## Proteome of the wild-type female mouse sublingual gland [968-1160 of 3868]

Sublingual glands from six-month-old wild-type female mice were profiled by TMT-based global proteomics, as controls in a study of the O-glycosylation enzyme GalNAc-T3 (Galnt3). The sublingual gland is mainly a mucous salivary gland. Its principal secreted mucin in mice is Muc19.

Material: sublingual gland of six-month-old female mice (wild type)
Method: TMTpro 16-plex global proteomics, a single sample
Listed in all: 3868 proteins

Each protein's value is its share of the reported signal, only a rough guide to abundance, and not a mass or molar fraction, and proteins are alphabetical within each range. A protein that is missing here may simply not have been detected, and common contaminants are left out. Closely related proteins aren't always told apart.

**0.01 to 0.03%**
Acad8 (Isobutyryl-CoA dehydrogenase, mitochondrial)
Acot13 (Acyl-coenzyme A thioesterase 13)
Acp1 (Low molecular weight phosphotyrosine protein phosphatase)
Adk (Adenosine kinase)
Adrm1 (Proteasomal ubiquitin receptor ADRM1)
Afg3l2 (Mitochondrial inner membrane m-AAA protease component AFG3L2)
Ahsa1 (Activator of 90 kDa heat shock protein ATPase homolog 1)
Anp32b (Acidic leucine-rich nuclear phosphoprotein 32 family member B)
Ap2a1 (AP-2 complex subunit alpha-1)
Apeh (Acylamino-acid-releasing enzyme)
Apoe (Apolipoprotein E)
Arfgap1 (ADP-ribosylation factor GTPase-activating protein 1)
Arfip1 (Arfaptin-1)
Asl (Argininosuccinate lyase)
Aspn (Asporin)
Asrgl1 (Isoaspartyl peptidase/L-asparaginase)
Atp5f1e (ATP synthase F(1) complex subunit epsilon, mitochondrial)
Atp5if1 (ATPase inhibitor, mitochondrial)
Atp5mg (ATP synthase F(0) complex subunit g, mitochondrial)
Atp6v1e1 (V-type proton ATPase subunit E 1)
Bag3 (BAG family molecular chaperone regulator 3)
Bdh1 (D-beta-hydroxybutyrate dehydrogenase, mitochondrial)
Blvra (Biliverdin reductase A)
Bzw1 (eIF5-mimic protein 2)
Camk2d (Calcium/calmodulin-dependent protein kinase type II subunit delta)
Cant1 (Soluble calcium-activated nucleotidase 1)
Capg (Macrophage-capping protein)
Capn1 (Calpain-1 catalytic subunit)
Carhsp1 (Calcium-regulated heat stable protein 1)
Casp6 (Caspase-6)
Ccar2 (Cell cycle and apoptosis regulator protein 2)
Cdk5rap3 (CDK5 regulatory subunit-associated protein 3)
Chdh (Choline dehydrogenase, mitochondrial)
Chmp1b1 (Charged multivesicular body protein 1B1)
Chmp4b (Charged multivesicular body protein 4b)
Col4a2 (Collagen alpha-2(IV) chain)
Copz2 (Coatomer subunit zeta-2)
Cp (Ceruloplasmin)
Cpox (Oxygen-dependent coproporphyrinogen-III oxidase, mitochondrial)
Cpt1a (Carnitine O-palmitoyltransferase 1, liver isoform)
Cpt2 (Carnitine O-palmitoyltransferase 2, mitochondrial)
Crat (Carnitine O-acetyltransferase)
Cryl1 (Lambda-crystallin homolog)
Csad (Cysteine sulfinic acid decarboxylase)
Cse1l (Exportin-2)
Cyc1 (Cytochrome c1, heme protein, mitochondrial)
Cyfip1 (Cytoplasmic FMR1-interacting protein 1)
Ddah1 (N(G),N(G)-dimethylarginine dimethylaminohydrolase 1)
Ddx46 (Probable ATP-dependent RNA helicase DDX46)
Dpysl3 (Dihydropyrimidinase-related protein 3)
Dync1li1 (Cytoplasmic dynein 1 light intermediate chain 1)
Edf1 (Endothelial differentiation-related factor 1)
Eif3f (Eukaryotic translation initiation factor 3 subunit F)
Eif3h (Eukaryotic translation initiation factor 3 subunit H)
Eif3i (Eukaryotic translation initiation factor 3 subunit I)
Eif4a3 (Eukaryotic initiation factor 4A-III)
Eif4g2 (Eukaryotic translation initiation factor 4 gamma 2)
Eif4h (Eukaryotic translation initiation factor 4H)
Endog (Endonuclease G, mitochondrial)
Epb41l2 (Band 4.1-like protein 2)
Erh (Enhancer of rudimentary homolog)
Esd (S-formylglutathione hydrolase)
F13a1 (Coagulation factor XIII A chain)
Fam3b (Protein FAM3B)
Farsa (Phenylalanine--tRNA ligase alpha subunit)
Fbp2 (Fructose-1,6-bisphosphatase isozyme 2)
Fkbp11 (Peptidyl-prolyl cis-trans isomerase FKBP11)
Galm (Galactose mutarotase)
Galns (N-acetylgalactosamine-6-sulfatase)
Gk (Glycerol kinase)
Gnaq (Guanine nucleotide-binding protein G(q) subunit alpha)
Gpx3 (Glutathione peroxidase 3)
Grhpr (Glyoxylate reductase/hydroxypyruvate reductase)
Gstk1 (Glutathione S-transferase kappa 1)
Gstt3 (Glutathione S-transferase theta-3)
H2-Aa (H-2 class II histocompatibility antigen, A-U alpha chain)
Hk2 (Hexokinase-2)
Hmgn5 (High mobility group nucleosome-binding domain-containing protein 5)
Hpcal1 (Hippocalcin-like protein 1)
Hsd17b10 (3-hydroxyacyl-CoA dehydrogenase type-2)
Iars2 (Isoleucine--tRNA ligase, mitochondrial)
Ighg2b (Immunoglobulin heavy constant gamma 2B)
Ilk (Scaffold protein ILK)
Kctd12 (BTB/POZ domain-containing protein KCTD12)
Kyat3 (Kynurenine--oxoglutarate transaminase 3)
Lman2 (Vesicular integral-membrane protein VIP36)
Lypla2 (Acyl-protein thioesterase 2)
Mapre1 (Microtubule-associated protein RP/EB family member 1)
Marcks (Myristoylated alanine-rich C-kinase substrate)
Mars1 (Methionine--tRNA ligase, cytoplasmic)
Mdp1 (Magnesium-dependent phosphatase 1)
Mif (Macrophage migration inhibitory factor)
Mtco2 (Cytochrome c oxidase subunit 2)
Myo6 (Unconventional myosin-VI)
Nap1l1 (Nucleosome assembly protein 1-like 1)
Napa (Alpha-soluble NSF attachment protein)
Ndufa2 (NADH dehydrogenase [ubiquinone] 1 alpha subcomplex subunit 2)
Ndufa7 (NADH dehydrogenase [ubiquinone] 1 alpha subcomplex subunit 7)
Ndufb10 (NADH dehydrogenase [ubiquinone] 1 beta subcomplex subunit 10)
Ndufb5 (NADH dehydrogenase [ubiquinone] 1 beta subcomplex subunit 5, mitochondrial)
Ndufs2 (NADH dehydrogenase [ubiquinone] iron-sulfur protein 2, mitochondrial)
Ndufs4 (NADH dehydrogenase [ubiquinone] iron-sulfur protein 4, mitochondrial)
Ndufs5 (NADH dehydrogenase [ubiquinone] iron-sulfur protein 5)
Ndufv3 (NADH dehydrogenase [ubiquinone] flavoprotein 3, mitochondrial)
Niban1 (Protein Niban 1)
Nit2 (Omega-amidase NIT2)
Nudc (Nuclear migration protein nudC)
Nutf2 (Nuclear transport factor 2)
Ogn (Mimecan)
P01644 (Ig kappa chain V-V region HP R16.7)
P01864 (Ig gamma-2A chain C region secreted form)
Pacsin2 (Protein kinase C and casein kinase substrate in neurons protein 2)
Pafah1b1 (Platelet-activating factor acetylhydrolase IB subunit beta)
Pcmt1 (Protein-L-isoaspartate(D-aspartate) O-methyltransferase)
Pdap1 (28 kDa heat- and acid-stable phosphoprotein)
Pepd (Xaa-Pro dipeptidase)
Pfas (Phosphoribosylformylglycinamidine synthase)
Pfdn6 (Prefoldin subunit 6)
Pgrmc1 (Membrane-associated progesterone receptor component 1)
Pigr (Polymeric immunoglobulin receptor)
Pitrm1 (Presequence protease, mitochondrial)
Pof1b (Protein POF1B)
Ppp1r12a (Protein phosphatase 1 regulatory subunit 12A)
Ppp2ca (Serine/threonine-protein phosphatase 2A catalytic subunit alpha isoform)
Prdx3 (Thioredoxin-dependent peroxide reductase, mitochondrial)
Psma2 (Proteasome subunit alpha type-2)
Psmb1 (Proteasome subunit beta type-1)
Psmb3 (Proteasome subunit beta type-3)
Psmb4 (Proteasome subunit beta type-4)
Psmb6 (Proteasome subunit beta type-6)
Psmb7 (Proteasome subunit beta type-7)
Psmc6 (26S proteasome regulatory subunit 10B)
Psmd6 (26S proteasome non-ATPase regulatory subunit 6)
Psmd8 (26S proteasome non-ATPase regulatory subunit 8)
Psme2 (Proteasome activator complex subunit 2)
Ptprc (Receptor-type tyrosine-protein phosphatase C)
Pycard (Apoptosis-associated speck-like protein containing a CARD)
Qdpr (Dihydropteridine reductase)
Rab14 (Ras-related protein Rab-14)
Rab18 (Ras-related protein Rab-18)
Rab5c (Ras-related protein Rab-5C)
Rab8a (Ras-related protein Rab-8A)
Ranbp2 (E3 SUMO-protein ligase RanBP2)
Rap1gap (Rap1 GTPase-activating protein 1)
Rbm39 (RNA-binding protein 39)
Rpl14 (Large ribosomal subunit protein eL14)
Rpl37a (Large ribosomal subunit protein eL43)
Rplp1 (Large ribosomal subunit protein P1)
Rps28 (Small ribosomal subunit protein eS28)
Ruvbl1 (RuvB-like 1)
S100a10 (Protein S100-A10)
Sap18 (Histone deacetylase complex subunit SAP18)
Sar1a (Small COPII coat GTPase SAR1A)
Sarnp (SAP domain-containing ribonucleoprotein)
Sec61a1 (Protein transport protein Sec61 subunit alpha isoform 1)
Serpina1d (Alpha-1-antitrypsin 1-4)
Serpinc1 (Antithrombin-III)
Serpinh1 (Serpin H1)
Sf3b1 (Splicing factor 3B subunit 1)
Skp1 (S-phase kinase-associated protein 1)
Slc25a11 (Mitochondrial 2-oxoglutarate/malate carrier protein)
Slc25a4 (ADP/ATP translocase 1)
Slc39a7 (Zinc transporter SLC39A7)
Smarcc2 (SWI/SNF complex subunit SMARCC2)
Smc1a (Structural maintenance of chromosomes protein 1A)
Snrpd2 (Small nuclear ribonucleoprotein Sm D2)
Snx12 (Sorting nexin-12)
Snx3 (Sorting nexin-3)
Sri (Sorcin)
Srprb (Signal recognition particle receptor subunit beta)
Srrm2 (Serine/arginine repetitive matrix protein 2)
Ssr4 (Translocon-associated protein subunit delta)
Stard10 (START domain-containing protein 10)
Stat1 (Signal transducer and activator of transcription 1)
Tecr (Very-long-chain enoyl-CoA reductase)
Tgoln1 (Trans-Golgi network integral membrane protein 1)
Tinagl1 (Tubulointerstitial nephritis antigen-like)
Tjp2 (Tight junction protein 2)
Tmem263 (Transmembrane protein 263)
Tpp2 (Tripeptidyl-peptidase 2)
Txndc17 (Thioredoxin domain-containing protein 17)
Txnl1 (Thioredoxin-like protein 1)
Txnrd1 (Thioredoxin reductase 1, cytoplasmic)
Uba5 (Ubiquitin-like modifier-activating enzyme 5)
Ubap2l (Ubiquitin-associated protein 2-like)
Ufc1 (Ubiquitin-fold modifier-conjugating enzyme 1)
Ufm1 (Ubiquitin-fold modifier 1)
Usp9x (Ubiquitin carboxyl-terminal hydrolase 9X)
Vwa8 (von Willebrand factor A domain-containing protein 8)
Wars1 (Tryptophan--tRNA ligase, cytoplasmic)
Xpo1 (Exportin-1)
Ybx3 (Y-box-binding protein 3)
Ykt6 (Synaptobrevin homolog YKT6)